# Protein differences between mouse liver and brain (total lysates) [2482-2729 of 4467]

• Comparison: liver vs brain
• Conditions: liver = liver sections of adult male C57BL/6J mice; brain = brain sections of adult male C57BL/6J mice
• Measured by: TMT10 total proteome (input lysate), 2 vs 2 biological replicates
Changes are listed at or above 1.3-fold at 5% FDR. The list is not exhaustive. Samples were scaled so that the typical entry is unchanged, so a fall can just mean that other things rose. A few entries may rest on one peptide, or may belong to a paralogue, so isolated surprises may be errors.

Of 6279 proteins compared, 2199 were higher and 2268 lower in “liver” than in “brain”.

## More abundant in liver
• Alox5ap, Arachidonate 5-lipoxygenase-activating protein  2.3×, 2/2 agree, q=0.001
• Ptgs1, Prostaglandin G/H synthase 1  2.3×, 2/2 agree, q=0.0002
• Slc35b1, Solute carrier family 35 member B1  2.3×, 2/2 agree, q=0.0002
• Gramd2b, GRAM domain-containing protein 2B  2.3×, 2/2 agree, q=0.004
• Pon2, Serum paraoxonase/arylesterase 2  2.3×, 2/2 agree, q=0.0008
• Ap3b1, AP-3 complex subunit beta-1  2.3×, 2/2 agree, q=0.0001
• Pecr, Peroxisomal trans-2-enoyl-CoA reductase  2.3×, 2/2 agree, q=0.0002
• Pzp, Pregnancy zone protein  2.3×, 2/2 agree, q=0.002
• Gm20390, Nucleoside diphosphate kinase  2.3×, 2/2 agree, q=0.0006
• Pcyt2, Ethanolamine-phosphate cytidylyltransferase  2.3×, 2/2 agree, q=0.0003
• Tnpo1, Transportin-1  2.3×, 2/2 agree, q=0.0001
• Acot8, Acyl-coenzyme A thioesterase 8  2.3×, 2/2 agree, q=0.02
• Slc25a42, Mitochondrial coenzyme A transporter SLC25A42  2.3×, 2/2 agree, q=0.0004
• Pgrmc1, Membrane-associated progesterone receptor component 1  2.3×, 2/2 agree, q=0.002
• Tbrg4, FAST kinase domain-containing protein 4  2.3×, 2/2 agree, q=0.0002
• Stat1, Signal transducer and activator of transcription  2.3×, 2/2 agree, q=6e-05
• Rnf17, RING finger protein 17  2.2×, 2/2 agree, q=0.01
• Gm4788, Protein Gm4788  2.2×, 2/2 agree, q=0.002
• Heatr1, HEAT repeat containing 1  2.2×, 2/2 agree, q=0.002
• Ggt5, Glutathione hydrolase 5 proenzyme  2.2×, 2/2 agree, q=0.0003
• Nop56, Nucleolar protein 56  2.2×, 2/2 agree, q=6e-05
• Slc33a1, Acetyl-coenzyme A transporter 1  2.2×, 2/2 agree, q=0.0005
• Scrn2, Secernin-2  2.2×, 2/2 agree, q=0.0001
• Prpf40a, Pre-mRNA-processing factor 40 homolog A  2.2×, 2/2 agree, q=0.0007
• Emc4, ER membrane protein complex subunit 4  2.2×, 2/2 agree, q=0.0002
• Mat2b, Methionine adenosyltransferase 2 subunit beta  2.2×, 2/2 agree, q=0.0003
• Abcb6, ATP-binding cassette sub-family B member 6  2.2×, 2/2 agree, q=0.0009
• Lpin1, Phosphatidate phosphatase LPIN1  2.2×, 2/2 agree, q=0.0002
• Pcca, Propionyl-CoA carboxylase alpha chain, mitochondrial  2.2×, 2/2 agree, q=8e-05
• Sft2d3, Vesicle transport protein SFT2C  2.2×, 2/2 agree, q=0.03
• Fdxr, NADPH:adrenodoxin oxidoreductase, mitochondrial  2.2×, 2/2 agree, q=9e-05
• Etfa, Electron transfer flavoprotein subunit alpha, mitochondrial  2.2×, 2/2 agree, q=0.0001
• Kpna2, Importin subunit alpha-1  2.2×, 2/2 agree, q=0.003
• Eng, Endoglin  2.2×, 2/2 agree, q=0.0002
• Pdcd11, Protein RRP5 homolog  2.2×, 2/2 agree, q=0.0004
• Gpr180, Integral membrane protein GPR180  2.2×, 2/2 agree, q=0.0002
• Bop1, Ribosome biogenesis protein BOP1  2.2×, 2/2 agree, q=0.0006
• Acad12, Acyl-Coenzyme A dehydrogenase family, member 12  2.2×, 2/2 agree, q=0.0001
• Selenoo, Protein adenylyltransferase SelO, mitochondrial  2.2×, 2/2 agree, q=0.001
• Odr4, Protein BC003331  2.2×, 2/2 agree, q=0.0002
• Npm3, Nucleoplasmin-3  2.2×, 2/2 agree, q=0.002
• Ldha, L-lactate dehydrogenase  2.2×, 2/2 agree, q=8e-05
• Raver1, Ribonucleoprotein PTB-binding 1  2.2×, 2/2 agree, q=0.001
• Stx2, Syntaxin-2  2.2×, 2/2 agree, q=0.0009
• Memo1, Protein MEMO1  2.2×, 2/2 agree, q=0.0002
• Timm21, Mitochondrial import inner membrane translocase subunit Tim21  2.2×, 2/2 agree, q=0.0005
• Tln1, Talin-1  2.2×, 2/2 agree, q=0.0001
• Lad1, Ladinin-1  2.2×, 2/2 agree, q=0.0007
• Dennd2b, DENN domain-containing protein 2B  2.2×, 2/2 agree, q=0.02
• Erbb3, Receptor tyrosine-protein kinase erbB-3  2.2×, 2/2 agree, q=0.002
• Cd48, CD48 antigen  2.2×, 2/2 agree, q=0.02
• Mrtfb, Megakaryoblastic leukemia 2 isoform 3  2.2×, 2/2 agree, q=0.0002
• Bdh1, D-beta-hydroxybutyrate dehydrogenase, mitochondrial  2.2×, 2/2 agree, q=0.0004
• Slc22a7, Solute carrier family 22 member 7  2.2×, 2/2 agree, q=0.01
• Ppil2, Peptidyl-prolyl cis-trans isomerase-like 2  2.2×, 2/2 agree, q=0.003
• Mlec, Malectin  2.2×, 2/2 agree, q=7e-05
• Acad8, Acyl-Coenzyme A dehydrogenase family, member 8  2.2×, 2/2 agree, q=7e-05
• Rer1, Protein RER1  2.2×, 2/2 agree, q=0.0002
• Ighg1, Ig gamma-1 chain C region secreted form  2.2×, 2/2 agree, q=0.003
• Sumo3, SMT3 suppressor of mif two 3 homolog 3 (Yeast), isoform CRA_c  2.2×, 2/2 agree, q=0.007
• Gpat4, Glycerol-3-phosphate acyltransferase 4  2.2×, 2/2 agree, q=0.0003
• Yipf3, Protein YIPF3  2.2×, 2/2 agree, q=0.0004
• Slc35a1, CMP-sialic acid transporter  2.2×, 2/2 agree, q=0.009
• Rnase4, Ribonuclease 4  2.2×, 2/2 agree, q=0.009
• Poldip2, Polymerase delta-interacting protein 2  2.2×, 2/2 agree, q=0.0001
• Preb, Prolactin regulatory element binding, isoform CRA_c  2.2×, 2/2 agree, q=0.0001
• Mesd, LRP chaperone MESD  2.2×, 2/2 agree, q=0.0001
• Abce1, ATP-binding cassette sub-family E member 1  2.1×, 2/2 agree, q=7e-05
• Ganab, Neutral alpha-glucosidase AB  2.1×, 2/2 agree, q=7e-05
• Tbc1d2b, TBC1 domain family member 2B  2.1×, 2/2 agree, q=0.0007
• Mgam, Protein Mgam  2.1×, 2/2 agree, q=0.0001
• Scyl3, Protein-associating with the carboxyl-terminal domain of ezrin  2.1×, 2/2 agree, q=0.003
• Engase, Cytosolic endo-beta-N-acetylglucosaminidase  2.1×, 2/2 agree, q=0.0003
• Eif3l, Eukaryotic translation initiation factor 3 subunit L  2.1×, 2/2 agree, q=9e-05
• Kiaa2013, Uncharacterized protein KIAA2013  2.1×, 2/2 agree, q=0.002
• Mrps5, Small ribosomal subunit protein uS5m  2.1×, 2/2 agree, q=0.0001
• Cept1, Choline/ethanolaminephosphotransferase 1  2.1×, 2/2 agree, q=0.0006
• Eloa, Elongin-A  2.1×, 2/2 agree, q=0.0001
• Acsm3, Acyl-coenzyme A synthetase ACSM3, mitochondrial  2.1×, 2/2 agree, q=0.0005
• Eif5b, Eukaryotic translation initiation factor 5B  2.1×, 2/2 agree, q=0.0009
• Cutc, Copper homeostasis protein cutC homolog  2.1×, 2/2 agree, q=0.0009
• Hebp1, Heme binding protein 1  2.1×, 2/2 agree, q=0.0003
• Hint2, Histidine triad nucleotide binding protein 2  2.1×, 2/2 agree, q=0.0001
• Lpin2, Phosphatidate phosphatase LPIN2  2.1×, 2/2 agree, q=0.0004
• Igf2, Insulin-like growth factor II  2.1×, 2/2 agree, q=0.04
• Srp54, Signal recognition particle subunit SRP54  2.1×, 2/2 agree, q=7e-05
• Acadsb, Short/branched chain specific acyl-CoA dehydrogenase, mitochondrial  2.1×, 2/2 agree, q=0.0004
• Znf281, Zinc finger protein 281  2.1×, 2/2 agree, q=0.01
• Herc2, E3 ubiquitin-protein ligase HERC2  2.1×, 2/2 agree, q=0.0004
• Fhod1, FH1/FH2 domain-containing protein 1  2.1×, 2/2 agree, q=0.001
• Uggt1, UDP-glucose:glycoprotein glucosyltransferase 1  2.1×, 2/2 agree, q=7e-05
• Adgrf5, Adhesion G protein-coupled receptor F5  2.1×, 2/2 agree, q=0.001
• Lclat1, Lclat1 protein  2.1×, 2/2 agree, q=0.0001
• Slfn5, Schlafen family member 5  2.1×, 2/2 agree, q=0.005
• Spata5, Spermatogenesis-associated protein 5  2.1×, 2/2 agree, q=0.0005
• Zcchc6, Terminal uridylyltransferase 7  2.1×, 2/2 agree, q=0.0002
• Qars1, Glutamine--tRNA ligase  2.1×, 2/2 agree, q=8e-05
• Ddx18, ATP-dependent RNA helicase DDX18  2.1×, 2/2 agree, q=0.002
• Chuk, Inhibitor of nuclear factor kappa-B kinase subunit alpha  2.1×, 2/2 agree, q=0.001
• Tpp1, Tripeptidyl-peptidase 1  2.1×, 2/2 agree, q=0.0002
• Dhrs4, Dehydrogenase/reductase SDR family member 4  2.1×, 2/2 agree, q=0.009
• Mrpl38, Large ribosomal subunit protein mL38  2.1×, 2/2 agree, q=0.02
• Nit1, Nitrilase homolog 1  2.1×, 2/2 agree, q=0.0005
• Mylk, Myosin light chain kinase, smooth muscle  2.1×, 2/2 agree, q=8e-05
• H2-Ab1, H-2 class II histocompatibility antigen, A beta chain  2.1×, 2/2 agree, q=0.004
• Llgl2, LLGL scribble cell polarity complex component 2  2.1×, 2/2 agree, q=0.0005
• Abca8b, ABC-type organic anion transporter ABCA8B  2.1×, 2/2 agree, q=0.0003
• Tmed9, Tmed9 protein  2.1×, 2/2 agree, q=0.0008
• Nfia, Nuclear factor 1  2.1×, 2/2 agree, q=0.003
• Klhdc7a, Kelch domain-containing protein 7A  2.1×, 2/2 agree, q=0.001
• Rrp15, RRP15-like protein  2.1×, 2/2 agree, q=0.002
• Prkab1, 5'-AMP-activated protein kinase subunit beta-1  2.1×, 2/2 agree, q=0.05
• Tbl2, Transducin beta-like protein 2  2.1×, 2/2 agree, q=0.0002
• Pigb, GPI alpha-1,2-mannosyltransferase 3  2.1×, 2/2 agree, q=0.004
• Hagh, Hydroxyacyl glutathione hydrolase  2.1×, 2/2 agree, q=0.0005
• Fmo4, Dimethylaniline monooxygenase [N-oxide-forming] 4  2.1×, 2/2 agree, q=0.0003
• Optn, Optineurin  2.1×, 2/2 agree, q=0.02
• Apeh, Acylamino-acid-releasing enzyme  2.1×, 2/2 agree, q=0.0002
• Adck5, Uncharacterized aarF domain-containing protein kinase 5  2.1×, 2/2 agree, q=0.0002
• Ivd, Isovaleryl-CoA dehydrogenase, mitochondrial  2.1×, 2/2 agree, q=0.001
• Eif3e, Eukaryotic translation initiation factor 3 subunit E  2.1×, 2/2 agree, q=0.0001
• Exosc9, Exosome complex component RRP45  2.1×, 2/2 agree, q=0.001
• Habp2, Hyaluronan-binding protein 2  2.1×, 2/2 agree, q=0.0005
• Apoe, Apolipoprotein E  2.1×, 2/2 agree, q=0.0003

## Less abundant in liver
• Stub1, E3 ubiquitin-protein ligase CHIP  2.6×, 2/2 agree, q=0.02
• Sh3gl1, Endophilin-A2  2.6×, 2/2 agree, q=4e-05
• Inpp1, Inositol polyphosphate 1-phosphatase  2.6×, 2/2 agree, q=4e-05
• Atpaf1, ATP synthase mitochondrial F1 complex assembly factor 1  2.6×, 2/2 agree, q=0.01
• Dyrk1a, Dual-specificity tyrosine-phosphorylation-regulated kinase 1A  2.6×, 2/2 agree, q=0.001
• G6pdx, Glucose-6-phosphate 1-dehydrogenase X  2.6×, 2/2 agree, q=4e-05
• Ppp3cb, Serine/threonine-protein phosphatase  2.6×, 2/2 agree, q=0.0001
• Prune1, Exopolyphosphatase PRUNE1  2.6×, 2/2 agree, q=9e-05
• Impa1, Inositol (Myo)-1(Or 4)-monophosphatase 1  2.6×, 2/2 agree, q=3e-05
• Pitpnm2, Membrane-associated phosphatidylinositol transfer protein 2  2.6×, 2/2 agree, q=9e-05
• Nlgn2, Neuroligin-2  2.5×, 2/2 agree, q=0.003
• Map4k3, Mitogen-activated protein kinase kinase kinase kinase  2.5×, 2/2 agree, q=0.0004
• Atp1b3, Sodium/potassium-transporting ATPase subunit beta-3  2.5×, 2/2 agree, q=0.0002
• Ppp2r5c, Serine/threonine-protein phosphatase 2A 56 kDa regulatory subunit gamma isoform  2.5×, 2/2 agree, q=0.0003
• Itfg1, T-cell immunomodulatory protein  2.5×, 2/2 agree, q=0.0004
• Dlg1, Disks large homolog 1  2.5×, 2/2 agree, q=3e-05
• Stxbp5, Syntaxin-binding protein 5  2.5×, 2/2 agree, q=0.002
• Armc10, Armadillo repeat-containing protein 10  2.5×, 2/2 agree, q=0.0005
• Tecpr2, Protein Tecpr2  2.5×, 2/2 agree, q=0.0002
• Camsap3, Calmodulin-regulated spectrin-associated protein 3  2.5×, 2/2 agree, q=0.0008
• Ahcyl2, Putative adenosylhomocysteinase 3  2.5×, 2/2 agree, q=5e-05
• Dock9, Dedicator of cytokinesis protein 9  2.5×, 2/2 agree, q=3e-05
• Pls1, Plastin-1  2.5×, 2/2 agree, q=0.0005
• Htt, Huntingtin  2.5×, 2/2 agree, q=5e-05
• Grik3, Glutamate receptor ionotropic, kainate 3  2.5×, 2/2 agree, q=0.0003
• Gfod1, Glucose-fructose oxidoreductase domain-containing protein 1  2.5×, 2/2 agree, q=0.02
• Akt1, RAC-alpha serine/threonine-protein kinase  2.5×, 2/2 agree, q=0.0003
• Il1rap, Interleukin-1 receptor accessory protein  2.5×, 2/2 agree, q=0.0001
• Ddr1, Epithelial discoidin domain-containing receptor 1  2.5×, 2/2 agree, q=0.0009
• Cdk5, Cyclin-dependent kinase 5  2.5×, 2/2 agree, q=0.0002
• Fundc2, FUN14 domain-containing protein 2  2.5×, 2/2 agree, q=0.03
• Plxnd1, Plexin-D1  2.5×, 2/2 agree, q=0.02
• Agfg1, Arf-GAP domain and FG repeat-containing protein 1  2.5×, 2/2 agree, q=0.0007
• Scaper, Protein Scaper  2.5×, 2/2 agree, q=0.0008
• Ankib1, Ankyrin repeat and IBR domain-containing protein 1  2.5×, 2/2 agree, q=0.001
• Ric8b, Chaperone Ric-8B  2.5×, 2/2 agree, q=0.0008
• Atg2b, Autophagy-related protein 2 homolog B  2.5×, 2/2 agree, q=3e-05
• Zdhhc9, Palmitoyltransferase ZDHHC9  2.5×, 2/2 agree, q=0.001
• Agpat5, 1-acyl-sn-glycerol-3-phosphate acyltransferase epsilon  2.5×, 2/2 agree, q=0.0002
• Pacs2, Phosphofurin acidic cluster sorting protein 2  2.5×, 2/2 agree, q=0.0001
• Fis1, Fission 1 (Mitochondrial outer membrane) homolog (Yeast), isoform CRA_c  2.5×, 2/2 agree, q=0.006
• Slc26a6, Solute carrier family 26 member 6  2.5×, 2/2 agree, q=0.0006
• Homer2, Homer protein homolog 2  2.5×, 2/2 agree, q=0.0002
• Tprg1l, Tumor protein p63-regulated gene 1-like protein  2.5×, 2/2 agree, q=0.0007
• Tenm2, Teneurin-2  2.5×, 2/2 agree, q=0.0001
• Rasal2, Protein Rasal2  2.5×, 2/2 agree, q=0.0008
• Tp53bp1, TP53-binding protein 1  2.5×, 2/2 agree, q=0.001
• Cfap20, Cilia- and flagella-associated protein 20  2.5×, 2/2 agree, q=0.0005
• Rala, Ras-related protein Ral-A  2.5×, 2/2 agree, q=3e-05
• Clcn3, H(+)/Cl(-) exchange transporter 3  2.5×, 2/2 agree, q=7e-05
• Scamp4, Secretory carrier membrane protein 4, isoform CRA_e  2.5×, 2/2 agree, q=0.0001
• Arf3, ADP-ribosylation factor 3  2.5×, 2/2 agree, q=0.0002
• Prl8a6, Prolactin-8A6  2.5×, 2/2 agree, q=0.0004
• Cnnm2, Metal transporter CNNM2  2.5×, 2/2 agree, q=0.005
• Sema7a, Semaphorin-7A  2.5×, 2/2 agree, q=0.0002
• Pld2, Phospholipase D2  2.5×, 2/2 agree, q=0.0002
• Lpcat4, Lysophospholipid acyltransferase LPCAT4  2.5×, 2/2 agree, q=0.0003
• Grm4, Metabotropic glutamate receptor 4  2.5×, 2/2 agree, q=0.0007
• Scamp2, Secretory carrier membrane protein 2  2.5×, 2/2 agree, q=0.001
• Inpp5j, Phosphatidylinositol 4,5-bisphosphate 5-phosphatase A  2.5×, 2/2 agree, q=0.001
• Serinc1, Axotomy induced glycoprotein 2  2.5×, 2/2 agree, q=0.002
• Gna13, Guanine nucleotide-binding protein subunit alpha-13  2.5×, 2/2 agree, q=0.0001
• Mapk3, Mitogen-activated protein kinase  2.4×, 2/2 agree, q=0.0001
• Entpd3, Ectonucleoside triphosphate diphosphohydrolase 3  2.4×, 2/2 agree, q=0.001
• Arrb1, Beta-arrestin-1  2.4×, 2/2 agree, q=4e-05
• Sema4a, Semaphorin-4A  2.4×, 2/2 agree, q=9e-05
• Arhgap23, Rho GTPase-activating protein 23  2.4×, 2/2 agree, q=0.001
• Cdh20, Cadherin-20  2.4×, 2/2 agree, q=0.003
• Hsph1, Heat shock protein 105 kDa  2.4×, 2/2 agree, q=5e-05
• Robo1, Roundabout homolog 1  2.4×, 2/2 agree, q=0.009
• Pfkl, ATP-dependent 6-phosphofructokinase, liver type  2.4×, 2/2 agree, q=5e-05
• Dctn4, Dynactin subunit 4  2.4×, 2/2 agree, q=4e-05
• Anxa13, Annexin A13  2.4×, 2/2 agree, q=9e-05
• Ank1, Ankyrin-1  2.4×, 2/2 agree, q=0.0004
• Bltp3b, Bridge-like lipid transfer protein family member 3B  2.4×, 2/2 agree, q=7e-05
• Vdac2, Voltage-dependent anion-selective channel protein 2  2.4×, 2/2 agree, q=9e-05
• Lrrc16a, F-actin-uncapping protein LRRC16A  2.4×, 2/2 agree, q=0.007
• Clip3, CAP-Gly domain-containing linker protein 3  2.4×, 2/2 agree, q=0.003
• Fuca2, Fucosidase, alpha-L-2, plasma  2.4×, 2/2 agree, q=0.005
• Mapk8, Mitogen-activated protein kinase  2.4×, 2/2 agree, q=0.0005
• Snta1, Alpha-1-syntrophin  2.4×, 2/2 agree, q=4e-05
• Dact3, Dapper homolog 3  2.4×, 2/2 agree, q=0.02
• Vipas39, Spermatogenesis-defective protein 39 homolog  2.4×, 2/2 agree, q=0.002
• Pten, Phosphatidylinositol 3,4,5-trisphosphate 3-phosphatase and dual-specificity protein phosphatase PTEN  2.4×, 2/2 agree, q=0.004
• Nacad, NAC-alpha domain-containing protein 1  2.4×, 2/2 agree, q=0.0002
• Wbp2, WW domain-binding protein 2  2.4×, 2/2 agree, q=0.0003
• Itgav, Integrin alpha-V  2.4×, 2/2 agree, q=7e-05
• Cyb5r1, NADH-cytochrome b5 reductase 1  2.4×, 2/2 agree, q=0.0006
• Ablim1, Actin-binding LIM protein 1  2.4×, 2/2 agree, q=0.0002
• Bcr, Breakpoint cluster region protein  2.4×, 2/2 agree, q=6e-05
• Fsd1l, FSD1-like protein  2.4×, 2/2 agree, q=0.0002
• Espl1, Separin  2.4×, 2/2 agree, q=0.0004
• Dnajb6, DnaJ homolog subfamily B member 6  2.4×, 2/2 agree, q=7e-05
• Sgta, Small glutamine-rich tetratricopeptide repeat-containing protein alpha  2.4×, 2/2 agree, q=0.003
• Kbtbd2, Kelch repeat and BTB domain-containing protein 2  2.4×, 2/2 agree, q=0.001
• Rab3gap2, Rab3 GTPase-activating protein non-catalytic subunit  2.4×, 2/2 agree, q=4e-05
• Smad3, Mothers against decapentaplegic homolog 3  2.4×, 2/2 agree, q=0.003
• Arhgap1, Rho GTPase-activating protein 1  2.4×, 2/2 agree, q=5e-05
• Gpd1l, Glycerol-3-phosphate dehydrogenase 1-like protein  2.4×, 2/2 agree, q=7e-05
• Slc7a14, Solute carrier family 7 member 14  2.4×, 2/2 agree, q=4e-05
• Ptpa, Serine/threonine-protein phosphatase 2A activator  2.4×, 2/2 agree, q=5e-05
• Tbc1d24, TBC1 domain family member 24  2.4×, 2/2 agree, q=7e-05
• Gab1, GRB2-associated-binding protein 1  2.4×, 2/2 agree, q=0.0002
• Cdc42ep4, Cdc42 effector protein 4  2.4×, 2/2 agree, q=0.0004
• Eps15l1, Epidermal growth factor receptor substrate 15-like 1  2.4×, 2/2 agree, q=4e-05
• Gm15800, Protein Gm15800  2.4×, 2/2 agree, q=5e-05
• Synrg, Synergin gamma  2.4×, 2/2 agree, q=6e-05
• Ube2n, Ubiquitin-conjugating enzyme E2 N  2.4×, 2/2 agree, q=5e-05
• Stx6, Syntaxin-6  2.4×, 2/2 agree, q=0.0003
• Arpin, Arpin  2.4×, 2/2 agree, q=0.0001
• Ndrg1, N-myc downstream regulated gene 1  2.4×, 2/2 agree, q=0.0005
• Pi4ka, Phosphatidylinositol 4-kinase alpha  2.4×, 2/2 agree, q=6e-05
• Prex1, Phosphatidylinositol 3,4,5-trisphosphate-dependent Rac exchanger 1 protein  2.4×, 2/2 agree, q=0.0001
• Slc35g2, Solute carrier family 35 member G2  2.4×, 2/2 agree, q=0.001
• Dgkd, Diacylglycerol kinase delta  2.3×, 2/2 agree, q=0.0002
• Igsf11, Immunoglobulin superfamily member 11  2.3×, 2/2 agree, q=0.004
• Camk1, Calcium/calmodulin-dependent protein kinase I  2.3×, 2/2 agree, q=0.0001
• Pfkfb2, 6-phosphofructo-2-kinase/fructose-2,6-bisphosphatase 2  2.3×, 2/2 agree, q=0.0007
• Ptpra, Receptor-type tyrosine-protein phosphatase  2.3×, 2/2 agree, q=0.0006
• Plekha5, Protein Plekha5  2.3×, 2/2 agree, q=0.0005
• Slc22a23, Solute carrier family 22 member 23  2.3×, 2/2 agree, q=0.0001
• Taok1, non-specific serine/threonine protein kinase  2.3×, 2/2 agree, q=9e-05
• Vps51, Vacuolar protein sorting-associated protein 51 homolog  2.3×, 2/2 agree, q=7e-05
• Dnajc9, DnaJ homolog subfamily C member 9  2.3×, 2/2 agree, q=0.003